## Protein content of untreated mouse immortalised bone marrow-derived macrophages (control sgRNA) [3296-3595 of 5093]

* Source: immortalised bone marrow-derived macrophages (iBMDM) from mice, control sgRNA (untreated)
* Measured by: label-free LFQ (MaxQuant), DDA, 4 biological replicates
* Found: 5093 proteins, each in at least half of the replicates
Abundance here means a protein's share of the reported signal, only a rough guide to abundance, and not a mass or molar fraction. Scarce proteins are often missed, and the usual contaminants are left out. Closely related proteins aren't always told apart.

| rank | symbol | amount (ppm) |
| --- | --- | --- |
| 3296 | Pon3 | 35 |
| 3297 | Eef1akmt4 | 35 |
| 3298 | Ncstn | 35 |
| 3299 | Med6 | 35 |
| 3300 | Cenpe | 35 |
| 3301 | Taf6l | 35 |
| 3302 | Plod2 | 35 |
| 3303 | Abcc1 | 35 |
| 3304 | Heatr5b | 35 |
| 3305 | Ndufb8 | 35 |
| 3306 | Tnks | 35 |
| 3307 | Cdyl2 | 35 |
| 3308 | Nlrp3 | 35 |
| 3309 | Cog7 | 35 |
| 3310 | Reep3 | 35 |
| 3311 | Isg15 | 35 |
| 3312 | Clec10a | 35 |
| 3313 | Hltf | 35 |
| 3314 | Pgs1 | 35 |
| 3315 | Dhdh | 35 |
| 3316 | Smarce1 | 35 |
| 3317 | Gale | 34 |
| 3318 | Angel2 | 34 |
| 3319 | Polr1f | 34 |
| 3320 | Irgm1 | 34 |
| 3321 | Nherf1 | 34 |
| 3322 | Esyt2 | 34 |
| 3323 | Map3k4 | 34 |
| 3324 | Incenp | 34 |
| 3325 | Abhd10 | 34 |
| 3326 | Papola | 34 |
| 3327 | Prpf38a | 34 |
| 3328 | Magt1 | 34 |
| 3329 | Sptlc1 | 34 |
| 3330 | Tyw1 | 34 |
| 3331 | Gtf3c5 | 34 |
| 3332 | Rif1 | 34 |
| 3333 | Cdk13 | 34 |
| 3334 | Asb6 | 34 |
| 3335 | Pcyt1a | 34 |
| 3336 | Cul4a | 34 |
| 3337 | Snip1 | 34 |
| 3338 | Epg5 | 34 |
| 3339 | Tbc1d22a | 34 |
| 3340 | Myo10 | 34 |
| 3341 | Nudt3 | 34 |
| 3342 | Rpap1 | 34 |
| 3343 | Mad2l1 | 34 |
| 3344 | Birc5 | 34 |
| 3345 | Rassf4 | 34 |
| 3346 | Lpcat2 | 34 |
| 3347 | Hacd2 | 34 |
| 3348 | Wdr45 | 34 |
| 3349 | Xpr1 | 34 |
| 3350 | Mrps35 | 34 |
| 3351 | Smad4 | 34 |
| 3352 | Mtf2 | 34 |
| 3353 | Trmt1l | 34 |
| 3354 | Gas7 | 34 |
| 3355 | Pip4k2a | 34 |
| 3356 | Faf1 | 34 |
| 3357 | Tbl1xr1 | 34 |
| 3358 | Msr1 | 34 |
| 3359 | Gnptg | 34 |
| 3360 | Samd9l | 34 |
| 3361 | Alg1 | 34 |
| 3362 | Ptk2 | 34 |
| 3363 | Gpaa1 | 34 |
| 3364 | Spag7 | 34 |
| 3365 | Dcaf1 | 34 |
| 3366 | Mast3 | 34 |
| 3367 | Fam136a | 34 |
| 3368 | Cwf19l2 | 33 |
| 3369 | Hspa13 | 33 |
| 3370 | Ring1 | 33 |
| 3371 | Kri1 | 33 |
| 3372 | Proser1 | 33 |
| 3373 | Apaf1 | 33 |
| 3374 | Lsm14b | 33 |
| 3375 | Arl1 | 33 |
| 3376 | Akap1 | 33 |
| 3377 | Scaf8 | 33 |
| 3378 | Dnajc10 | 33 |
| 3379 | Mnt | 33 |
| 3380 | Orc2 | 33 |
| 3381 | Atp5f1e | 33 |
| 3382 | Smndc1 | 33 |
| 3383 | Ormdl2 | 33 |
| 3384 | Tpd52 | 33 |
| 3385 | Ddi2 | 33 |
| 3386 | Pola2 | 33 |
| 3387 | Ercc3 | 33 |
| 3388 | Pcnt | 33 |
| 3389 | Znf318 | 33 |
| 3390 | Sec61b | 33 |
| 3391 | Dffa | 33 |
| 3392 | Zwint | 33 |
| 3393 | Ift22 | 33 |
| 3394 | Sars2 | 33 |
| 3395 | Gpr84 | 33 |
| 3396 | Bclaf3 | 33 |
| 3397 | Ppp4r4 | 33 |
| 3398 | Septin8 | 33 |
| 3399 | Rasa4 | 33 |
| 3400 | Mrpl1 | 33 |
| 3401 | Gtf3c2 | 33 |
| 3402 | Wasf2 | 33 |
| 3403 | Tlr2 | 33 |
| 3404 | Anapc7 | 32 |
| 3405 | Tia1 | 32 |
| 3406 | Csnk1g3 | 32 |
| 3407 | Fto | 32 |
| 3408 | Txnip | 32 |
| 3409 | Unc119 | 32 |
| 3410 | Tnip1 | 32 |
| 3411 | Tprn | 32 |
| 3412 | Kntc1 | 32 |
| 3413 | Camkk2 | 32 |
| 3414 | Pgm3 | 32 |
| 3415 | Ap1g2 | 32 |
| 3416 | Znf598 | 32 |
| 3417 | Prmt3 | 32 |
| 3418 | Erf | 32 |
| 3419 | Hint3 | 32 |
| 3420 | Nudt19 | 32 |
| 3421 | Osbpl2 | 32 |
| 3422 | Nlrp1a | 32 |
| 3423 | Mrps28 | 32 |
| 3424 | Plk1 | 32 |
| 3425 | Gga2 | 32 |
| 3426 | Angptl2 | 32 |
| 3427 | Ehmt1 | 32 |
| 3428 | Blm | 32 |
| 3429 | Kras | 32 |
| 3430 | Rab18 | 32 |
| 3431 | Nle1 | 32 |
| 3432 | Phf11 | 32 |
| 3433 | Atf2 | 32 |
| 3434 | Tmem109 | 32 |
| 3435 | Pdp1 | 32 |
| 3436 | Nbn | 32 |
| 3437 | Atm | 32 |
| 3438 | Tango2 | 32 |
| 3439 | Ciao3 | 32 |
| 3440 | Atg2b | 32 |
| 3441 | Nadk | 32 |
| 3442 | Ccny | 32 |
| 3443 | Bak1 | 32 |
| 3444 | Commd1 | 32 |
| 3445 | Zfr | 32 |
| 3446 | Dnase2 | 32 |
| 3447 | Pithd1 | 32 |
| 3448 | Fam98b | 32 |
| 3449 | Nsun4 | 32 |
| 3450 | Rptor | 32 |
| 3451 | Ggta1 | 32 |
| 3452 | Tns3 | 32 |
| 3453 | Cdkn2aipnl | 31 |
| 3454 | Rnf13 | 31 |
| 3455 | Fbxo6 | 31 |
| 3456 | Mtmr1 | 31 |
| 3457 | Sik3 | 31 |
| 3458 | Nars2 | 31 |
| 3459 | Daxx | 31 |
| 3460 | Tspyl1 | 31 |
| 3461 | Sp3 | 31 |
| 3462 | Kctd10 | 31 |
| 3463 | Fgfr1op2 | 31 |
| 3464 | Ncapd3 | 31 |
| 3465 | Phpt1 | 31 |
| 3466 | Gnl3l | 31 |
| 3467 | Phykpl | 31 |
| 3468 | Rasa3 | 31 |
| 3469 | Med25 | 31 |
| 3470 | Ppm1b | 31 |
| 3471 | Ttf2 | 31 |
| 3472 | Dnajb12 | 31 |
| 3473 | Sephs2 | 31 |
| 3474 | Dus4l | 31 |
| 3475 | Scyl3 | 31 |
| 3476 | Baiap2 | 31 |
| 3477 | Smc5 | 31 |
| 3478 | Stoml2 | 31 |
| 3479 | Mocs3 | 31 |
| 3480 | Rabl3 | 31 |
| 3481 | Fhit | 31 |
| 3482 | Hsdl2 | 31 |
| 3483 | Ints9 | 31 |
| 3484 | Rab11fip1 | 31 |
| 3485 | Trim33 | 31 |
| 3486 | Topbp1 | 31 |
| 3487 | Ankzf1 | 31 |
| 3488 | Sbno1 | 31 |
| 3489 | Grk6 | 31 |
| 3490 | Arhgef10l | 31 |
| 3491 | Ubl3 | 31 |
| 3492 | Fbxl8 | 31 |
| 3493 | Mapk8/Mapk10 | 31 |
| 3494 | Akap13 | 31 |
| 3495 | Necap2 | 31 |
| 3496 | Retsat | 31 |
| 3497 | G6pc3 | 31 |
| 3498 | Ap1m1 | 31 |
| 3499 | Tbce | 31 |
| 3500 | Jak1 | 31 |
| 3501 | Mrtfb | 31 |
| 3502 | Slco4a1 | 31 |
| 3503 | Pik3r1 | 31 |
| 3504 | Pdzd8 | 30 |
| 3505 | Cd69 | 30 |
| 3506 | Lss | 30 |
| 3507 | Emc7 | 30 |
| 3508 | Ints1 | 30 |
| 3509 | Recql | 30 |
| 3510 | Tmem256 | 30 |
| 3511 | Alkbh5 | 30 |
| 3512 | Smyd2 | 30 |
| 3513 | Cyria | 30 |
| 3514 | Ccdc171 | 30 |
| 3515 | Pi4kb | 30 |
| 3516 | Ect2 | 30 |
| 3517 | Atg16l1 | 30 |
| 3518 | Gga3 | 30 |
| 3519 | Rnf10 | 30 |
| 3520 | Erc1 | 30 |
| 3521 | Galnt3 | 30 |
| 3522 | Dhx29 | 30 |
| 3523 | Slc2a6 | 30 |
| 3524 | Nfx1 | 30 |
| 3525 | Tmem87a | 30 |
| 3526 | Ankrd17 | 30 |
| 3527 | Eml2 | 30 |
| 3528 | Ubr7 | 30 |
| 3529 | Mrpl51 | 30 |
| 3530 | Kif20b | 30 |
| 3531 | Clspn | 30 |
| 3532 | Arhgap5 | 30 |
| 3533 | Ubn2 | 30 |
| 3534 | Mbd2 | 30 |
| 3535 | Card19 | 30 |
| 3536 | Atg2a | 30 |
| 3537 | Ctnna1 | 30 |
| 3538 | Pgm2 | 30 |
| 3539 | Rbmx | 30 |
| 3540 | Dnajc15 | 30 |
| 3541 | Rsl24d1 | 30 |
| 3542 | Ssr3 | 30 |
| 3543 | Egr3 | 30 |
| 3544 | Uhrf2 | 30 |
| 3545 | Sgta | 30 |
| 3546 | Rpusd1 | 30 |
| 3547 | Hspa4l | 30 |
| 3548 | Dbr1 | 30 |
| 3549 | Patl1 | 30 |
| 3550 | Agfg1 | 30 |
| 3551 | Crybg3 | 30 |
| 3552 | Cmtr1 | 30 |
| 3553 | Med9 | 30 |
| 3554 | Dvl2 | 30 |
| 3555 | Alkbh8 | 30 |
| 3556 | Rundc1 | 30 |
| 3557 | Ube2f | 30 |
| 3558 | Trmt6 | 30 |
| 3559 | Zrsr2/Zrsr2-ps1 | 30 |
| 3560 | Gtf3c4 | 29 |
| 3561 | Hrob | 29 |
| 3562 | Stx12 | 29 |
| 3563 | Ecsit | 29 |
| 3564 | Ipo11 | 29 |
| 3565 | Ddx41 | 29 |
| 3566 | Strada | 29 |
| 3567 | Plcb2 | 29 |
| 3568 | Snx20 | 29 |
| 3569 | Cwc27 | 29 |
| 3570 | Scaf4 | 29 |
| 3571 | Gstt3 | 29 |
| 3572 | Fhip2a | 29 |
| 3573 | Vps33b | 29 |
| 3574 | Rps6kb2 | 29 |
| 3575 | Sgpl1 | 29 |
| 3576 | Tomm20 | 29 |
| 3577 | Dpf2 | 29 |
| 3578 | Cript | 29 |
| 3579 | Sh2b2 | 29 |
| 3580 | Gmfb | 29 |
| 3581 | Rps6ka4 | 29 |
| 3582 | Hars2 | 29 |
| 3583 | Mcm3ap | 29 |
| 3584 | Rad23b | 29 |
| 3585 | Itpr3 | 29 |
| 3586 | Cpt1a | 29 |
| 3587 | Arhgap11a | 29 |
| 3588 | Usp24 | 29 |
| 3589 | Cemip2 | 29 |
| 3590 | Kyat3 | 29 |
| 3591 | Rel | 29 |
| 3592 | Eef2kmt | 29 |
| 3593 | Bcl7a/Bcl7b | 29 |
| 3594 | Galnt1 | 29 |
| 3595 | Lima1 | 29 |